Title: fmt, Methionyl-tRNA formyltransferase, Akkermansia muciniphila

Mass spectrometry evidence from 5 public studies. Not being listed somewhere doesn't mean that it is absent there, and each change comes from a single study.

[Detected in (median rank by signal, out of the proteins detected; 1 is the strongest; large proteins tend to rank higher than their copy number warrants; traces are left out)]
- cultured cells — no. 890 of 1400 (4 studies, 410 to 1000)

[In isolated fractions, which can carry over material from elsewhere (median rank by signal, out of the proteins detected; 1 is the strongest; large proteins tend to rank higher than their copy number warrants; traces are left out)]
- cultured cells, extracellular vesicles — no. 330 of 1200 (1 study)

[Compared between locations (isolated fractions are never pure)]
- secreted fractions of Akkermansia muciniphila culture medium; extracellular vesicles vs EV-free supernatant: 1.8-fold higher (n=3)